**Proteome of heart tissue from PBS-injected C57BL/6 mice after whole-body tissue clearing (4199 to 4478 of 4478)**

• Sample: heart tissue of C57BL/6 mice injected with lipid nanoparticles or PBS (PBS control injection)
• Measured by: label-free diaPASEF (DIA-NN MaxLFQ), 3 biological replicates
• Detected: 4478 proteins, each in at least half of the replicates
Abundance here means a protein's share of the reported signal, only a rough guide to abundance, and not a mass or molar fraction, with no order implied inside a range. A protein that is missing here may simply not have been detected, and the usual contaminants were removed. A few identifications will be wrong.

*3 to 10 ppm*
Phospholipid-transporting ATPase ABCA1 (Abca1) [P41233]; (Lyso)-N-acylphosphatidylethanolamine lipase (Abhd4) [Q8VD66]; Active breakpoint cluster region-related protein (Abr) [Q5SSL4]; Acyl-coenzyme A thioesterase 8 (Acot8) [P58137]; Activin receptor type-1-like (Acvrl1) [Q61288]; Aldehyde dehydrogenase, dimeric NADP-preferring (Aldh3a1) [P47739]; Aldehyde dehydrogenase family 3 member B1 (Aldh3b1) [Q80VQ0]; RNA demethylase ALKBH5 (Alkbh5) [Q3TSG4]; Polyunsaturated fatty acid lipoxygenase ALOX15 (Alox15) [P39654]; Anthrax toxin receptor 1 (Antxr1) [Q9CZ52]; RNA helicase aquarius (Aqr) [Q8CFQ3]; Rho GTPase-activating protein 21 (Arhgap21) [Q6DFV3]; Rho GTPase-activating protein 24 (Arhgap24) [Q8C4V1]; Rho GTPase-activating protein 35 (Arhgap35) [Q91YM2]; Rho guanine nucleotide exchange factor 10 (Arhgef10) [Q8C033]; Rho guanine nucleotide exchange factor 6 (Arhgef6) [Q8K4I3]; GPI-linked NAD(P)(+)--arginine ADP-ribosyltransferase 1 (Art1) [Q60935]; Arf-GAP with SH3 domain, ANK repeat and PH domain-containing protein 2 (Asap2) [Q7SIG6]; Cysteine protease ATG4B (Atg4b) [Q8BGE6]; V-type proton ATPase subunit D (Atp6v1d) [P57746]; Bridge-like lipid transfer protein family member 2 (Bltp2) [Q5SYL3]; B-TFIID TATA-box binding protein associated factor 1 (Btaf1) [E9QAE3]; Glycoprotein-N-acetylgalactosamine 3-beta-galactosyltransferase 1 (C1galt1) [Q9JJ06]; Coiled-coil domain-containing protein 50 (Ccdc50) [Q810U5]; CD44 antigen (Cd44) [P15379].
H-2 class II histocompatibility antigen gamma chain (Cd74) [P04441]; CDP-diacylglycerol--inositol 3-phosphatidyltransferase (Cdipt) [Q8VDP6]; Centrosomal protein of 170 kDa (Cep170) [Q6A065]; Centrosome-associated protein CEP250 (Cep250) [Q60952]; Cold-inducible RNA-binding protein (Cirbp) [P60824]; CAP-Gly domain-containing linker protein 2 (Clip2) [Q9Z0H8]; Clathrin light chain A (Clta) [O08585]; Ubiquinone biosynthesis O-methyltransferase, mitochondrial (Coq3) [Q8BMS4]; Coronin-2B (Coro2b) [Q8BH44]; Complement component receptor 1-like protein (Cr1l) [Q64735]; Protein CREG1 (Creg1) [O88668]; Cysteine-rich protein 1 (Crip1) [P63254]; Dihydropyrimidinase-related protein 1 (Crmp1) [P97427]; Macrophage colony-stimulating factor 1 receptor (Csf1r) [P09581]; Cytochrome b5 reductase 4 (Cyb5r4) [Q3TDX8]; NADPH oxidase 2 (Cybb) [Q61093]; Cytochrome P450 2B10 (Cyp2b10) [P12791]; Cytochrome P450 2C50 (Cyp2c50) [Q91X77]; Cytohesin-3 (Cyth3) [O08967]; Uncharacterized protein C6orf47 homolog (D17h6s53e) [Q9Z1R4]; D-2-hydroxyglutarate dehydrogenase, mitochondrial (D2hgdh) [Q8CIM3]; Probable ATP-dependent RNA helicase DDX41 (Ddx41) [Q91VN6]; DENN domain-containing protein 5A (Dennd5a) [Q6PAL8]; Diacylglycerol kinase theta (Dgkq) [Q6P5E8]; DNA methyltransferase 1-associated protein 1 (Dmap1) [Q9JI44].
Dematin (Dmtn) [Q9WV69]; DmX-like protein 2 (Dmxl2) [Q8BPN8]; Dynamin-3 (Dnm3) [Q8BZ98]; Docking protein 2 (Dok2) [O70469]; tRNA-dihydrouridine(47) synthase [NAD(P)(+)]-like (Dus3l) [Q91XI1]; Interferon-induced, double-stranded RNA-activated protein kinase (Eif2ak2) [Q03963]; Echinoderm microtubule-associated protein-like 4 (Eml4) [Q3UMY5]; Glutamyl aminopeptidase (Enpep) [P16406]; Band 4.1-like protein 5 (Epb41l5) [Q8BGS1]; Epidermal growth factor receptor kinase substrate 8-like protein 2 (Eps8l2) [Q99K30]; Erbin (Erbin) [Q80TH2]; Exocyst complex component 6B (Exoc6b) [A6H5Z3]; Exostosin-like 1 (Extl1) [Q9JKV7]; Family with sequence similarity 171, member A1 (Fam171a1) [A2ATK9]; Fatty acyl-CoA reductase 1 (Far1) [Q922J9]; Low affinity immunoglobulin gamma Fc region receptor II (Fcgr2) [P08101]; FYVE, RhoGEF and PH domain-containing protein 5 (Fgd5) [Q80UZ0]; FGGY carbohydrate kinase domain-containing protein (Fggy) [A2AJL3]; FHF complex subunit HOOK-interacting protein 1A (Fhip1a) [Q505K2]; FHF complex subunit HOOK interacting protein 2A (Fhip2a) [Q8CDM8]; Pre-mRNA 3'-end-processing factor FIP1 (Fip1l1) [Q9D824]; Vascular endothelial growth factor receptor 1 (Flt1) [P35969]; Formin-like protein 2 (Fmnl2) [A2APV2]; Fragile X messenger ribonucleoprotein 1 (Fmr1) [P35922]; Follistatin-related protein 1 (Fstl1) [Q62356].
Transcriptional repressor p66 alpha (Gatad2a) [Q8CHY6]; GRIP and coiled-coil domain-containing protein 1 (Gcc1) [Q9D4H2]; Golgi-associated plant pathogenesis-related protein 1 (Glipr2) [Q9CYL5]; GEM-interacting protein (Gmip) [Q6PGG2]; Guanine nucleotide-binding protein G(i) subunit alpha-3 (Gnai3) [Q9DC51]; Guanine nucleotide-binding protein-like 3 (Gnl3) [Q8CI11]; Golgin subfamily A member 1 (Golga1) [Q9CW79]; Protein GOLM2 (Golm2) [Q6P2L7]; Golgi-associated PDZ and coiled-coil motif-containing protein (Gopc) [Q8BH60]; Golgi reassembly-stacking protein 2 (Gorasp2) [Q99JX3]; Neuronal membrane glycoprotein M6-a (Gpm6a) [P35802]; Retinoic acid-induced protein 3 (Gprc5a) [Q8BHL4]; GRB2-related adaptor protein 2 (Grap2) [O89100]; Growth factor receptor-bound protein 10 (Grb10) [Q60760]; General transcription factor IIH subunit 1 (Gtf2h1) [Q9DBA9]; General transcription factor 3C polypeptide 2 (Gtf3c2) [Q8BL74]; General transcription factor 3C polypeptide 4 (Gtf3c4) [Q8BMQ2]; Histone deacetylase 5 (Hdac5) [Q9Z2V6]; HEAT repeat-containing protein 1 (Heatr1) [G3X9B1]; HEAT repeat-containing protein 5B (Heatr5b) [Q8C547]; Protein HEG homolog 1 (Heg1) [E9Q7X6]; 3'-5' exoribonuclease HELZ2 (Helz2) [E9QAM5]; Protein Hikeshi (Hikeshi) [Q9DD02]; Hydroxymethylglutaryl-CoA synthase, cytoplasmic (Hmgcs1) [Q8JZK9]; Serine protease HTRA1 (Htra1) [Q9R118].
IgE-binding protein (Iap) [P03975]; Interleukin-6 receptor subunit beta (Il6st) [Q00560]; 2-hydroxyacyl-CoA lyase 2 (Ilvbl) [Q8BU33]; Integrator complex subunit 5 (Ints5) [Q8CHT3]; Interleukin-1 receptor-associated kinase 1 (Irak1) [Q62406]; Interferon-stimulated gene 20 kDa protein (Isg20) [Q9JL16]; Integrin beta-3 (Itgb3) [O54890]; Protein jagunal homolog 1 (Jagn1) [Q5XKN4]; Junctional adhesion molecule B (Jam2) [Q9JI59]; E3 ubiquitin-protein ligase KCMF1 (Kcmf1) [Q80UY2]; Vascular endothelial growth factor receptor 2 (Kdr) [P35918]; Uncharacterized protein KIAA2013 (Kiaa2013) [Q91X21]; Kinase D-interacting substrate 220 (Kidins220) [E9Q9B7]; Kinesin-associated protein 3 (Kifap3) [P70188]; Mast/stem cell growth factor receptor Kit (Kit) [P05532]; Plasma kallikrein (Klkb1) [P26262]; Laminin subunit beta-3 (Lamb3) [Q61087]; Galectin-related protein (Lgalsl) [Q8VED9]; Leukemia inhibitory factor receptor (Lifr) [P42703]; Phosphatidate phosphatase LPIN2 (Lpin2) [Q99PI5]; Protein LSM12 (Lsm12) [Q9D0R8]; Putative RNA-binding protein Luc7-like 1 (Luc7l) [Q9CYI4]; Lymphocyte antigen 6C1 (Ly6c1) [P0CW02]; Lymphocyte antigen 75 (Ly75) [Q60767]; Mitogen-activated protein kinase kinase kinase 3 (Map3k3) [Q61084].
Mitogen-activated protein kinase kinase kinase kinase 5 (Map4k5) [Q8BPM2]; MARVEL domain-containing protein 1 (Marveld1) [Q7TQJ1]; DNA replication licensing factor MCM5 (Mcm5) [P49718]; MTOR-associated protein MEAK7 (Meak7) [Q8K0P3]; Mitochondrial fission factor (Mff) [Q6PCP5]; E3 ubiquitin-protein ligase MIB1 (Mib1) [Q80SY4]; GATOR2 complex protein MIOS (Mios) [Q8VE19]; 72 kDa type IV collagenase (Mmp2) [P33434]; Multiple myeloma tumor-associated protein 2 homolog (Mmtag2) [Q99LX5]; Molybdenum cofactor biosynthesis protein 1 (Mocs1) [Q5RKZ7]; Mitochondrial pyruvate carrier 1 (Mpc1) [P63030]; Methylsterol monooxygenase 1 (Msmo1) [Q9CRA4]; Mitochondrial ribosome-associated GTPase 1 (Mtg1) [Q8R2R6]; Myotubularin-related protein 12 (Mtmr12) [Q80TA6]; Phosphatidylinositol-3,5-bisphosphate 3-phosphatase MTMR2 (Mtmr2) [Q9Z2D1]; Myelin expression factor 2 (Myef2) [Q8C854]; Unconventional myosin-If (Myo1f) [P70248]; Alpha-N-acetylgalactosaminidase (Naga) [Q9QWR8]; Neural cell adhesion molecule 1 (Ncam1) [P13595]; Neutrophil cytosol factor 2 (Ncf2) [O70145]; Neutrophil cytosol factor 4 (Ncf4) [P97369]; Neurofibromin (Nf1) [Q04690]; Nucleolar protein 11 (Nol11) [Q8BJW5]; N-acetylneuraminate lyase (Npl) [Q9DCJ9]; Neuronal cell adhesion molecule (Nrcam) [Q810U4].
Nuclear pore complex protein Nup133 (Nup133) [Q8R0G9]; Nuclear pore complex protein Nup214 (Nup214) [Q80U93]; Nucleoredoxin (Nxn) [P97346]; Alpha-1-acid glycoprotein 1 (Orm1) [Q60590]; Oxysterol-binding protein-related protein 6 (Osbpl6) [Q8BXR9]; OTU domain-containing protein 4 (Otud4) [B2RRE7]; Ubiquitin thioesterase otulin (Otulin) [Q3UCV8]; Prolyl 4-hydroxylase subunit alpha-2 (P4ha2) [Q60716]; Paralemmin-1 (Palm) [Q9Z0P4]; PAN2-PAN3 deadenylation complex catalytic subunit Pan2 (Pan2) [Q8BGF7]; Protein PBDC1 (Pbdc1) [Q9D0B6]; Proprotein convertase subtilisin/kexin type 6 (Pcsk6) [F6XJP7]; Programmed cell death protein 4 (Pdcd4) [Q61823]; cGMP-specific 3',5'-cyclic phosphodiesterase (Pde5a) [Q8CG03]; Astrocytic phosphoprotein PEA-15 (Pea15) [Q62048]; Peroxisomal ATPase PEX1 (Pex1) [Q5BL07]; Piezo-type mechanosensitive ion channel component 1 (Piezo1) [E2JF22]; PIH1 domain-containing protein 1 (Pih1d1) [Q9CQJ2]; Phosphatidylinositol 4,5-bisphosphate 3-kinase catalytic subunit beta isoform (Pik3cb) [Q8BTI9]; Pirin (Pir) [Q9D711]; Pleckstrin (Plek) [Q9JHK5]; Procollagen-lysine,2-oxoglutarate 5-dioxygenase 2 (Plod2) [Q9R0B9]; Phospholipid scramblase 3 (Plscr3) [Q9JIZ9]; Plexin-A1 (Plxna1) [P70206]; Protein O-glucosyltransferase 3 (Poglut3) [G5E897].
Apoptosis-stimulating of p53 protein 1 (Ppp1r13b) [Q62415]; Serine/threonine-protein phosphatase 4 regulatory subunit 3A (Ppp4r3a) [Q6P2K6]; Palmitoyl-protein thioesterase 1 (Ppt1) [O88531]; Hydroxyproline dehydrogenase (Prodh2) [Q8VCZ9]; Protein PRRC2A (Prrc2a) [Q7TSC1]; Inactive tyrosine-protein kinase 7 (Ptk7) [Q8BKG3]; Tyrosine-protein phosphatase non-receptor type 12 (Ptpn12) [P35831]; Pumilio homolog 1 (Pum1) [Q80U78]; Pseudouridylate synthase 7 homolog (Pus7) [Q91VU7]; Ras-related protein Rab-28 (Rab28) [Q99KL7]; Ras-related protein Rab-34 (Rab34) [Q64008]; Ras-related protein Rap-2b (Rap2b) [P61226]; Rap guanine nucleotide exchange factor (GEF) 1 (Rapgef1) [A0A5F8MPI9]; Retinoic acid receptor responder protein 2 (Rarres2) [Q9DD06]; RAS guanyl-releasing protein 2 (Rasgrp2) [Q9QUG9]; RNA-binding protein 26 (Rbm26) [Q6NZN0]; RNA-binding protein 27 (Rbm27) [Q5SFM8]; RNA-binding protein 28 (Rbm28) [Q8CGC6]; Proto-oncogene c-Rel (Rel) [P15307]; RAB11-binding protein RELCH (Relch) [Q148V7]; Regulator of G-protein signaling 10 (Rgs10) [Q9CQE5]; Regulator of G-protein signaling 12 (Rgs12) [Q8CGE9]; Chaperone Ric-8A (Ric8a) [Q3TIR3]; Receptor-interacting serine/threonine-protein kinase 1 (Ripk1) [Q60855]; Regulator of MON1-CCZ1 complex (Rmc1) [Q8VC42].
Reticulon-4 (Rtn4) [Q99P72]; Scaffold attachment factor B1 (Safb) [D3YXK2]; Secretory carrier-associated membrane protein 1 (Scamp1) [Q8K021]; Secretory carrier-associated membrane protein 2 (Scamp2) [Q9ERN0]; Selenocysteine lyase (Scly) [Q9JLI6]; Syntenin-1 (Sdcbp) [O08992]; 45 kDa calcium-binding protein (Sdf4) [Q61112]; Protein sel-1 homolog 1 (Sel1l) [Q9Z2G6]; Selenoprotein M (Selenom) [Q8VHC3]; O-phosphoseryl-tRNA(Sec) selenium transferase (Sepsecs) [Q6P6M7]; Plasma protease C1 inhibitor (Serping1) [P97290]; Splicing factor 3B subunit 5 (Sf3b5) [Q923D4]; SH3 domain-binding protein 1 (Sh3bp1) [P55194]; Protein Shroom2 (Shroom2) [A2ALU4]; SID1 transmembrane family member 2 (Sidt2) [Q8CIF6]; Signal-induced proliferation-associated protein 1 (Sipa1) [P46062]; Solute carrier family 12 member 9 (Slc12a9) [Q99MR3]; Neutral amino acid transporter A (Slc1a4) [O35874]; Choline transporter-like protein 1 (Slc44a1) [Q6X893]; Anion exchange protein 2 (Slc4a2) [P13808]; Sodium bicarbonate cotransporter 3 (Slc4a7) [Q8BTY2]; Slit homolog 3 protein (Slit3) [Q9WVB4]; Synaptosomal-associated protein 23 (Snap23) [O09044]; U1 small nuclear ribonucleoprotein A (Snrpa) [Q62189]; Sorting nexin-7 (Snx7) [Q9CY18].
Son of sevenless homolog 2 (Sos2) [Q02384]; Sp110 nuclear body protein (Sp110) [Q8BVK9]; Spermatogenesis-associated protein 13 (Spata13) [Q5DU57]; Serine/arginine-rich splicing factor 4 (Srsf4) [Q8VE97]; StAR-related lipid transfer protein 13 (Stard13) [Q923Q2]; Serine/threonine-protein kinase 25 (Stk25) [Q9Z2W1]; Syntaxin-binding protein 2 (Stxbp2) [Q64324]; Synapsin-2 (Syn2) [Q64332]; Nesprin-3 (Syne3) [Q4FZC9]; TBC1 domain family member 10B (Tbc1d10b) [Q8BHL3]; Transducin-like enhancer protein 3 (Tle3) [Q08122]; Calcium load-activated calcium channel (Tmco1) [Q921L3]; Trimeric intracellular cation channel type B (Tmem38b) [Q9DAV9]; Mechanosensitive cation channel TMEM63A (Tmem63a) [Q91YT8]; Transformer-2 protein homolog beta (Tra2b) [P62996]; Trafficking protein particle complex subunit 11 (Trappc11) [B2RXC1]; Transformation/transcription domain-associated protein (Trrap) [Q80YV3]; Tetraspanin-14 (Tspan14) [Q8QZY6]; Tetraspanin-4 (Tspan4) [Q9DCK3]; Tetratricopeptide repeat protein 12 (Ttc12) [Q8BW49]; Tubulin beta-1 chain (Tubb1) [A2AQ07]; Ubiquitin-associated protein 2-like (Ubap2l) [Q80X50]; Upstream-binding protein 1 (Ubp1) [Q811S7]; UBX domain-containing protein 4 (Ubxn4) [Q8VCH8]; UDP-glucuronosyltransferase (Ugt1a6b) [K9J7B2].
BRCA1-A complex subunit RAP80 (Uimc1) [Q5U5Q9]; Serine/threonine-protein kinase ULK1 (Ulk1) [O70405]; Cytochrome b-c1 complex subunit 9 (Uqcr10) [Q8R1I1]; Something about silencing protein 10 (Utp3) [Q9JI13]; UV radiation resistance-associated protein (Uvrag) [Q8K245]; Vacuolar protein sorting-associated protein 4A (Vps4a) [Q8VEJ9]; Vacuolar protein sorting-associated protein VTA1 homolog (Vta1) [Q9CR26]; WD repeat- and FYVE domain-containing protein 4 (Wdfy4) [E9Q2M9]; pre-mRNA 3' end processing protein WDR33 (Wdr33) [Q8K4P0]; Winged helix repair factor 1 (Whr1) [Q9JHN8]; WAS/WASL-interacting protein family member 1 (Wipf1) [Q8K1I7]; NEDD4-like E3 ubiquitin-protein ligase WWP1 (Wwp1) [Q8BZZ3]; Zinc finger and BTB domain-containing protein 20 (Zbtb20) [Q8K0L9]; Zinc finger CCHC domain-containing protein 8 (Zcchc8) [Q9CYA6]; Zinc-regulated GTPase metalloprotein activator 1 (Zng1) [Q8VEH6].

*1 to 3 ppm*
Lysosomal cobalamin transporter ABCD4 (Abcd4) [O89016]; Disintegrin and metalloproteinase domain-containing protein 9 (Adam9) [Q61072]; Complement component C9 (C9) [P06683]; COP9 signalosome complex subunit 7b (Cops7b) [Q8BV13]; Ubiquitin carboxyl-terminal hydrolase CYLD (Cyld) [Q80TQ2]; Dedicator of cytokinesis protein 5 (Dock5) [B2RY04]; F-box/LRR-repeat protein 8 (Fbxl8) [Q8CIG9]; Filamin A-interacting protein 1-like (Filip1l) [Q6P6L0]; E3 ubiquitin-protein ligase LRSAM1 (Lrsam1) [Q80ZI6]; Membrane-associated guanylate kinase, WW and PDZ domain-containing protein 1 (Magi1) [Q6RHR9]; Neurofilament heavy polypeptide (Nefh) [P19246]; Nuclear exosome regulator NRDE2 (Nrde2) [Q80XC6]; Bone marrow proteoglycan (Prg2) [Q61878]; E3 ubiquitin-protein ligase RNFT1 (Rnft1) [Q9DCN7]; Rho GTPase-activating protein SYDE1 (Syde1) [Q9DBZ9].